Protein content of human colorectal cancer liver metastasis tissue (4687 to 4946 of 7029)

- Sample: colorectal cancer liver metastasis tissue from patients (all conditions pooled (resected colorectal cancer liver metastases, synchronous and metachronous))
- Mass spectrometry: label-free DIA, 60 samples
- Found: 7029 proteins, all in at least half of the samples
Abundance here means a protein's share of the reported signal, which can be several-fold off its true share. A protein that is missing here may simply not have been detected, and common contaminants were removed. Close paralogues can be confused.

rank,gene_name,protein_id,protein,amount (ppm),found_in
4687,XIRP1,Q702N8,Xin actin-binding repeat-containing protein 1,18,49/60
4688,WDR46,O15213,WD repeat-containing protein 46,18,55/60
4689,RNF123,Q5XPI4,E3 ubiquitin-protein ligase RNF123,18,60/60
4690,RPTOR,Q8N122,Regulatory-associated protein of mTOR,18,60/60
4691,CBL,P22681,E3 ubiquitin-protein ligase CBL,18,60/60
4692,TERF2,Q15554,Telomeric repeat-binding factor 2,18,56/60
4693,LAMTOR4,Q0VGL1,Ragulator complex protein LAMTOR4,18,56/60
4694,CYP3A5,P20815,Cytochrome P450 3A5,18,41/60
4695,UROC1,Q96N76,Urocanate hydratase,18,39/60
4696,C1RL,Q9NZP8,Complement C1r subcomponent-like protein,18,59/60
4697,ZC3H18,Q86VM9,Zinc finger CCCH domain-containing protein 18,18,59/60
4698,PPP2R1B,P30154,Serine/threonine-protein phosphatase 2A 65 kDa regulatory subunit A beta isoform,18,54/60
4699,SERPINE1,P05121,Plasminogen activator inhibitor 1,18,56/60
4700,EMP3,P54852,Epithelial membrane protein 3,18,46/60
4701,DNAJB12,Q9NXW2,DnaJ homolog subfamily B member 12,18,57/60
4702,GPT2,Q8TD30,Alanine aminotransferase 2,18,51/60
4703,SEPTIN5,Q99719,Septin-5,18,55/60
4704,INSR,P06213,Insulin receptor,18,60/60
4705,KDM2A,Q9Y2K7,Lysine-specific demethylase 2A,18,56/60
4706,GDAP1,Q8TB36,Ganglioside-induced differentiation-associated protein 1,17,55/60
4707,NME7,Q9Y5B8,Nucleoside diphosphate kinase homolog 7,17,57/60
4708,MAK16,Q9BXY0,Protein MAK16 homolog,17,52/60
4709,DDHD2,O94830,Triacylglycerol hydrolase DDHD2,17,48/60
4710,DNASE1,P24855,Deoxyribonuclease-1,17,52/60
4711,TRRAP,Q9Y4A5,Transformation/transcription domain-associated protein,17,59/60
4712,TBCEL,Q5QJ74,Tubulin-specific chaperone cofactor E-like protein,17,57/60
4713,RNASEH2B,Q5TBB1,Ribonuclease H2 subunit B,17,56/60
4714,TPRKB,Q9Y3C4,EKC/KEOPS complex subunit TPRKB,17,59/60
4715,USH1C,Q9Y6N9,Harmonin,17,48/60
4716,UBR2,Q8IWV8,E3 ubiquitin-protein ligase UBR2,17,58/60
4717,INTS5,Q6P9B9,Integrator complex subunit 5,17,55/60
4718,CLSTN1,O94985,Calsyntenin-1,17,50/60
4719,IFRD1,O00458,Interferon-related developmental regulator 1,17,33/60
4720,CYP8B1,Q9UNU6,7-alpha-hydroxycholest-4-en-3-one 12-alpha-hydroxylase,17,36/60
4721,QRICH1,Q2TAL8,Transcriptional regulator QRICH1,17,54/60
4722,VPS26C,O14972,Vacuolar protein sorting-associated protein 26C,17,55/60
4723,DNAJC21,Q5F1R6,DnaJ homolog subfamily C member 21,17,50/60
4724,DERL2,Q9GZP9,Derlin-2,17,55/60
4725,STAU2,Q9NUL3,Double-stranded RNA-binding protein Staufen homolog 2,17,56/60
4726,TRIM26,Q12899,Tripartite motif-containing protein 26,17,54/60
4727,CLCN7,P51798,H(+)/Cl(-) exchange transporter 7,17,59/60
4728,CHAMP1,Q96JM3,Chromosome alignment-maintaining phosphoprotein 1,17,60/60
4729,PITPNM1,O00562,Membrane-associated phosphatidylinositol transfer protein 1,17,53/60
4730,NCOR1/NCOR2,O75376,Nuclear receptor corepressor 1,17,55/60
4731,TSPAN15,O95858,Tetraspanin-15,17,54/60
4732,FAM8A1,Q9UBU6,Protein FAM8A1,17,57/60
4733,MAPRE3,Q9UPY8,Microtubule-associated protein RP/EB family member 3,17,53/60
4734,UBE2G1,P62253,Ubiquitin-conjugating enzyme E2 G1,17,57/60
4735,IMPA2,O14732,Inositol monophosphatase 2,17,58/60
4736,PLPP2,O43688,Phospholipid phosphatase 2,17,46/60
4737,PARD3,Q8TEW0,Partitioning defective 3 homolog,17,54/60
4738,RHPN2,Q8IUC4,Rhophilin-2,17,50/60
4739,SREK1,Q8WXA9,Splicing regulatory glutamine/lysine-rich protein 1,17,50/60
4740,ORC4,O43929,Origin recognition complex subunit 4,17,52/60
4741,ATG5,Q9H1Y0,Autophagy protein 5,17,60/60
4742,FNBP1,Q96RU3,Formin-binding protein 1,17,60/60
4743,ANKZF1,Q9H8Y5,tRNA endonuclease ANKZF1,17,56/60
4744,FES,P07332,Tyrosine-protein kinase Fes/Fps,17,60/60
4745,RB1,P06400,Retinoblastoma-associated protein,17,54/60
4746,CCN2,P29279,CCN family member 2,17,53/60
4747,ADARB1,P78563,Double-stranded RNA-specific editase 1,17,50/60
4748,ANXA13,P27216,Annexin A13,17,48/60
4749,ABCB1,P08183,ATP-dependent translocase ABCB1,17,53/60
4750,VMA12,Q8N511,Vacuolar ATPase assembly protein VMA12,17,55/60
4751,AFTPH,Q6ULP2,Aftiphilin,17,49/60
4752,ZC3H14,Q6PJT7,Zinc finger CCCH domain-containing protein 14,17,59/60
4753,APOF,Q13790,Apolipoprotein F,17,42/60
4754,URI1,O94763,Unconventional prefoldin RPB5 interactor 1,17,52/60
4755,UBL3,O95164,Ubiquitin-like protein 3,17,54/60
4756,RNF31,Q96EP0,E3 ubiquitin-protein ligase RNF31,17,58/60
4757,MARCO,Q9UEW3,Macrophage receptor MARCO,17,50/60
4758,KIAA0319L,Q8IZA0,Dyslexia-associated protein KIAA0319-like protein,17,51/60
4759,CDH11,P55287,Cadherin-11,17,48/60
4760,MAN2B2,Q9Y2E5,Epididymis-specific alpha-mannosidase,17,56/60
4761,TMEM168,Q9H0V1,Transmembrane protein 168,17,55/60
4762,INTS13,Q9NVM9,Integrator complex subunit 13,17,58/60
4763,NOL7,Q9UMY1,U3 small nucleolar RNA-associated protein NOL7,17,51/60
4764,MCRIP1,C9JLW8,Mapk-regulated corepressor-interacting protein 1,17,49/60
4765,LETMD1,Q6P1Q0,LETM1 domain-containing protein 1,17,56/60
4766,TRPM4,Q8TD43,Transient receptor potential cation channel subfamily M member 4,17,53/60
4767,PTK2B,Q14289,Protein-tyrosine kinase 2-beta,17,58/60
4768,FHIP2A,Q5W0V3,FHF complex subunit HOOK interacting protein 2A,17,60/60
4769,INTS7,Q9NVH2,Integrator complex subunit 7,17,59/60
4770,SMNDC1,O75940,Survival of motor neuron-related-splicing factor 30,17,53/60
4771,LRWD1,Q9UFC0,Leucine-rich repeat and WD repeat-containing protein 1,17,52/60
4772,FASTKD5,Q7L8L6,"FAST kinase domain-containing protein 5, mitochondrial",17,53/60
4773,ALG6,Q9Y672,"Dolichyl pyrophosphate Man9GlcNAc2 alpha-1,3-glucosyltransferase",17,57/60
4774,ITPRID2,P28290,Protein ITPRID2,17,58/60
4775,LCAT,P04180,Phosphatidylcholine-sterol acyltransferase,17,50/60
4776,ABI3,Q9P2A4,ABI gene family member 3,17,50/60
4777,RAB12,Q6IQ22,Ras-related protein Rab-12,17,60/60
4778,CDH5,P33151,Cadherin-5,17,57/60
4779,STX10,O60499,Syntaxin-10,17,55/60
4780,TRIP13,Q15645,Pachytene checkpoint protein 2 homolog,17,48/60
4781,DUS3L,Q96G46,tRNA-dihydrouridine(47) synthase [NAD(P)(+)]-like,17,58/60
4782,EIF2D,P41214,Eukaryotic translation initiation factor 2D,17,58/60
4783,PCBP3,P57721,Poly(rC)-binding protein 3,17,32/60
4784,FGGY,Q96C11,FGGY carbohydrate kinase domain-containing protein,17,57/60
4785,WASHC3,Q9Y3C0,WASH complex subunit 3,17,57/60
4786,HAPLN3,Q96S86,Hyaluronan and proteoglycan link protein 3,17,51/60
4787,NFRKB,Q6P4R8,Nuclear factor related to kappa-B-binding protein,17,54/60
4788,CMC2,Q9NRP2,COX assembly mitochondrial protein 2 homolog,17,35/60
4789,AGXT2,Q9BYV1,"Alanine--glyoxylate aminotransferase 2, mitochondrial",17,33/60
4790,ADA2,Q9NZK5,Adenosine deaminase 2,17,60/60
4791,POP1,Q99575,Ribonucleases P/MRP protein subunit POP1,17,58/60
4792,EFR3A,Q14156,Protein EFR3 homolog A,17,59/60
4793,CDC34,P49427,Ubiquitin-conjugating enzyme E2 R1,17,53/60
4794,TRMT5,Q32P41,tRNA (guanine(37)-N(1))-methyltransferase,17,54/60
4795,WIPI2,Q9Y4P8,WD repeat domain phosphoinositide-interacting protein 2,17,59/60
4796,MED23,Q9ULK4,Mediator of RNA polymerase II transcription subunit 23,17,57/60
4797,TELO2,Q9Y4R8,Telomere length regulation protein TEL2 homolog,17,54/60
4798,DEF6,Q9H4E7,Differentially expressed in FDCP 6 homolog,17,60/60
4799,GPAT3,Q53EU6,Glycerol-3-phosphate acyltransferase 3,17,50/60
4800,CPSF4,O95639,Cleavage and polyadenylation specificity factor subunit 4,17,51/60
4801,TBC1D22A,Q8WUA7,TBC1 domain family member 22A,17,55/60
4802,FILIP1L,Q4L180,Filamin A-interacting protein 1-like,17,54/60
4803,FAM98C,Q17RN3,Protein FAM98C,17,55/60
4804,CHD1L,Q86WJ1,Chromodomain-helicase-DNA-binding protein 1-like,17,51/60
4805,POU2F1/POU2F3,P14859,"POU domain, class 2, transcription factor 1",17,56/60
4806,CNOT2,Q9NZN8,CCR4-NOT transcription complex subunit 2,17,55/60
4807,TSSC4,Q9Y5U2,U5 small nuclear ribonucleoprotein TSSC4,17,48/60
4808,GOLGA5,Q8TBA6,Golgin subfamily A member 5,17,58/60
4809,TRIM3,O75382,Tripartite motif-containing protein 3,17,58/60
4810,HSPA6/HSPA7,P17066,Heat shock 70 kDa protein 6,17,41/60
4811,CD93/PCSK1N,Q9NPY3,Complement component C1q receptor,17,57/60
4812,TRAPPC2/TRAPPC2B,P0DI81,Trafficking protein particle complex subunit 2,17,53/60
4813,IQSEC1,Q6DN90,IQ motif and SEC7 domain-containing protein 1,17,60/60
4814,TRMT6,Q9UJA5,tRNA (adenine(58)-N(1))-methyltransferase non-catalytic subunit TRM6,17,50/60
4815,ZC3HC1,Q86WB0,Zinc finger C3HC-type protein 1,17,56/60
4816,LDAF1,Q96B96,Lipid droplet assembly factor 1,17,51/60
4817,ITPR1,Q14643,"Inositol 1,4,5-trisphosphate-gated calcium channel ITPR1",17,56/60
4818,BTAF1,O14981,TATA-binding protein-associated factor 172,17,58/60
4819,LSG1,Q9H089,Large subunit GTPase 1 homolog,16,57/60
4820,ASAP1,Q9ULH1,"Arf-GAP with SH3 domain, ANK repeat and PH domain-containing protein 1",16,60/60
4821,SUDS3,Q9H7L9,Sin3 histone deacetylase corepressor complex component SDS3,16,52/60
4822,BECN1,Q14457,Beclin-1,16,59/60
4823,TRAPPC6B,Q86SZ2,Trafficking protein particle complex subunit 6B,16,58/60
4824,PRKD3/PRKD2,O94806,Serine/threonine-protein kinase D3,16,58/60
4825,MTMR1,Q13613,Phosphatidylinositol-3-phosphate phosphatase MTMR1,16,58/60
4826,GOSR2,O14653,Golgi SNAP receptor complex member 2,16,52/60
4827,SLC39A7,Q92504,Zinc transporter SLC39A7,16,56/60
4828,NTMT1,Q9BV86,N-terminal Xaa-Pro-Lys N-methyltransferase 1,16,56/60
4829,TRAPPC8,Q9Y2L5,Trafficking protein particle complex subunit 8,16,59/60
4830,RNF14,Q9UBS8,E3 ubiquitin-protein ligase RNF14,16,59/60
4831,SNX8,Q9Y5X2,Sorting nexin-8,16,59/60
4832,FOLR2,P14207,Folate receptor beta,16,42/60
4833,TIMM29,Q9BSF4,Mitochondrial import inner membrane translocase subunit Tim29,16,59/60
4834,ARL6IP4,Q66PJ3,ADP-ribosylation factor-like protein 6-interacting protein 4,16,55/60
4835,BLOC1S3,Q6QNY0,Biogenesis of lysosome-related organelles complex 1 subunit 3,16,59/60
4836,EXOC6B,Q9Y2D4,Exocyst complex component 6B,16,51/60
4837,FGD4,Q96M96,"FYVE, RhoGEF and PH domain-containing protein 4",16,57/60
4838,PIK3CB,P42338,"Phosphatidylinositol 4,5-bisphosphate 3-kinase catalytic subunit beta isoform",16,60/60
4839,PTPN9,P43378,Tyrosine-protein phosphatase non-receptor type 9,16,60/60
4840,LSM1,O15116,U6 snRNA-associated Sm-like protein LSm1,16,58/60
4841,CTNNA2,P26232,Catenin alpha-2,16,40/60
4842,PRAG1,Q86YV5,Inactive tyrosine-protein kinase PRAG1,16,51/60
4843,EFNB1/EFNB2,P98172,Ephrin-B1,16,52/60
4844,SMAD5/SMAD1,Q99717,Mothers against decapentaplegic homolog 5,16,57/60
4845,MOCS2,O96007,Molybdopterin synthase catalytic subunit,16,49/60
4846,SYNRG,Q9UMZ2,Synergin gamma,16,53/60
4847,TRIM16/TRIM16L,O95361,Tripartite motif-containing protein 16,16,46/60
4848,CHKB,Q9Y259,Choline/ethanolamine kinase,16,58/60
4849,GTF3C3,Q9Y5Q9,General transcription factor 3C polypeptide 3,16,55/60
4850,D2HGDH,Q8N465,"D-2-hydroxyglutarate dehydrogenase, mitochondrial",16,54/60
4851,AP1G2,O75843,AP-1 complex subunit gamma-like 2,16,59/60
4852,ARHGAP30,Q7Z6I6,Rho GTPase-activating protein 30,16,58/60
4853,MDC1,Q14676,Mediator of DNA damage checkpoint protein 1,16,55/60
4854,GREM1,O60565,Gremlin-1,16,40/60
4855,SBF1,O95248,Myotubularin-related protein 5,16,60/60
4856,P2RX4,Q99571,P2X purinoceptor 4,16,59/60
4857,PHKG2,P15735,"Phosphorylase b kinase gamma catalytic chain, liver/testis isoform",16,59/60
4858,RNASE6,Q93091,Ribonuclease K6,16,51/60
4859,TAB1,Q15750,TGF-beta-activated kinase 1 and MAP3K7-binding protein 1,16,59/60
4860,IFIH1,Q9BYX4,Interferon-induced helicase C domain-containing protein 1,16,54/60
4861,ADAMTSL2,Q86TH1,ADAMTS-like protein 2,16,37/60
4862,PROM1,O43490,Prominin-1,16,44/60
4863,DIS3L2,Q8IYB7,DIS3-like exonuclease 2,16,60/60
4864,OSBPL11,Q9BXB4,Oxysterol-binding protein-related protein 11,16,60/60
4865,THOC5,Q13769,THO complex subunit 5,16,59/60
4866,ANKS1A,Q92625,Ankyrin repeat and SAM domain-containing protein 1A,16,59/60
4867,ACE,P12821,Angiotensin-converting enzyme,16,57/60
4868,WLS,Q5T9L3,Protein wntless homolog,16,54/60
4869,EPHB3,P54753,Ephrin type-B receptor 3,16,56/60
4870,RIMOC1,A6NDU8,RAB7A-interacting MON1-CCZ1 complex subunit 1,16,55/60
4871,MRPS33,Q9Y291,Small ribosomal subunit protein mS33,16,52/60
4872,ENY2,Q9NPA8,Transcription and mRNA export factor ENY2,16,52/60
4873,PCM1,Q15154,Pericentriolar material 1 protein,16,56/60
4874,RSBN1,Q5VWQ0,Lysine-specific demethylase 9,16,43/60
4875,DHX37,Q8IY37,Probable ATP-dependent RNA helicase DHX37,16,57/60
4876,DDX52,Q9Y2R4,Probable ATP-dependent RNA helicase DDX52,16,51/60
4877,ATM,Q13315,Serine-protein kinase ATM,16,59/60
4878,P3H3,Q8IVL6,Prolyl 3-hydroxylase 3,16,48/60
4879,RABEP2,Q9H5N1,Rab GTPase-binding effector protein 2,16,60/60
4880,TPD52L1,Q16890,Tumor protein D53,16,48/60
4881,FOCAD,Q5VW36,Focadhesin,16,58/60
4882,DYNLL1,P63167,"Dynein light chain 1, cytoplasmic",16,40/60
4883,KCTD14,Q9BQ13,BTB/POZ domain-containing protein KCTD14,16,44/60
4884,ELP2,Q6IA86,Elongator complex protein 2,16,60/60
4885,EXOC6,Q8TAG9,Exocyst complex component 6,16,59/60
4886,METTL13,Q8N6R0,eEF1A lysine and N-terminal methyltransferase,16,58/60
4887,SAMD9,Q5K651,Sterile alpha motif domain-containing protein 9,16,57/60
4888,CDC42EP1,Q00587,Cdc42 effector protein 1,16,49/60
4889,AGAP3/AGAP1,Q96P47,"Arf-GAP with GTPase, ANK repeat and PH domain-containing protein 3",16,60/60
4890,CCNY,Q8ND76,Cyclin-Y,16,60/60
4891,CUL7,Q14999,Cullin-7,16,43/60
4892,PRMT3,O60678,Protein arginine N-methyltransferase 3,16,42/60
4893,ATG101,Q9BSB4,Autophagy-related protein 101,16,54/60
4894,CD84,Q9UIB8,SLAM family member 5,16,56/60
4895,PPP1R12C,Q9BZL4,Protein phosphatase 1 regulatory subunit 12C,16,60/60
4896,RPS6KA4,O75676,Ribosomal protein S6 kinase alpha-4,16,59/60
4897,SLC1A4,P43007,Neutral amino acid transporter A,16,56/60
4898,CAP2,P40123,Adenylyl cyclase-associated protein 2,16,51/60
4899,ITM2B,Q9Y287,Integral membrane protein 2B,16,57/60
4900,GNPDA2,Q8TDQ7,Glucosamine-6-phosphate deaminase 2,16,55/60
4901,DDX3Y,O15523,ATP-dependent RNA helicase DDX3Y,16,37/60
4902,PAK4,O96013,Serine/threonine-protein kinase PAK 4,16,54/60
4903,GDE1,Q9NZC3,Glycerophosphodiester phosphodiesterase 1,16,57/60
4904,BIN2,Q9UBW5,Bridging integrator 2,16,56/60
4905,SHOC2,Q9UQ13,Leucine-rich repeat protein SHOC-2,16,58/60
4906,AASS,Q9UDR5,"Alpha-aminoadipic semialdehyde synthase, mitochondrial",16,50/60
4907,SURF6,O75683,Surfeit locus protein 6,16,55/60
4908,MOXD1,Q6UVY6,DBH-like monooxygenase protein 1,16,49/60
4909,SOS1/SOS2,Q07889,Son of sevenless homolog 1,16,56/60
4910,MORC3,Q14149,MORC family CW-type zinc finger protein 3,16,56/60
4911,GABARAPL2,P60520,Gamma-aminobutyric acid receptor-associated protein-like 2,16,59/60
4912,NDE1/NDEL1,Q9NXR1,Nuclear distribution protein nudE homolog 1,16,54/60
4913,CIP2A,Q8TCG1,Protein CIP2A,16,35/60
4914,PATL1,Q86TB9,Protein PAT1 homolog 1,16,59/60
4915,RRAS2,P62070,Ras-related protein R-Ras2,16,60/60
4916,CD248,Q9HCU0,Endosialin,16,56/60
4917,CBS,P35520,Cystathionine beta-synthase,16,40/60
4918,STX16,O14662,Syntaxin-16,16,58/60
4919,NAA35,Q5VZE5,"N-alpha-acetyltransferase 35, NatC auxiliary subunit",16,58/60
4920,TXNL4A,P83876,Thioredoxin-like protein 4A,16,46/60
4921,TDRKH,Q9Y2W6,Tudor and KH domain-containing protein,16,47/60
4922,SFXN5,Q8TD22,Sideroflexin-5,16,48/60
4923,INHBA,P08476,Inhibin beta A chain,16,41/60
4924,PLXNC1,O60486,Plexin-C1,16,48/60
4925,HDDC3,Q8N4P3,"Guanosine-3',5'-bis(diphosphate) 3'-pyrophosphohydrolase MESH1",16,57/60
4926,USP11,P51784,Ubiquitin carboxyl-terminal hydrolase 11,16,59/60
4927,PAG1,Q9NWQ8,Phosphoprotein associated with glycosphingolipid-enriched microdomains 1,16,49/60
4928,COA7,Q96BR5,Cytochrome c oxidase assembly factor 7,16,45/60
4929,INPP1,P49441,Inositol polyphosphate 1-phosphatase,16,59/60
4930,TMEM119,Q4V9L6,Transmembrane protein 119,16,48/60
4931,CRYM,Q14894,Ketimine reductase mu-crystallin,16,48/60
4932,DLG3,Q92796,Disks large homolog 3,16,48/60
4933,CDC123,O75794,Translation initiation factor eIF2 assembly protein,16,51/60
4934,HEATR3,Q7Z4Q2,HEAT repeat-containing protein 3,16,56/60
4935,FBXL8,Q96CD0,F-box/LRR-repeat protein 8,16,57/60
4936,REL,Q04864,Proto-oncogene c-Rel,16,58/60
4937,MTA1,Q13330,Metastasis-associated protein MTA1,16,57/60
4938,PIEZO1,Q92508,Piezo-type mechanosensitive ion channel component 1,15,55/60
4939,HTRA3,P83110,Serine protease HTRA3,15,52/60
4940,CSPG4,Q6UVK1,Chondroitin sulfate proteoglycan 4,15,43/60
4941,EIF4E2,O60573,Eukaryotic translation initiation factor 4E type 2,15,59/60
4942,EVL,Q9UI08,Ena/VASP-like protein,15,54/60
4943,SNX30,Q5VWJ9,Sorting nexin-30,15,60/60
4944,RBMXL1,Q96E39,"RNA binding motif protein, X-linked-like-1",15,55/60
4945,GNAI1,P63096,Guanine nucleotide-binding protein G(i) subunit alpha-1,15,53/60
4946,ZMIZ1,Q9ULJ6,Zinc finger MIZ domain-containing protein 1,15,54/60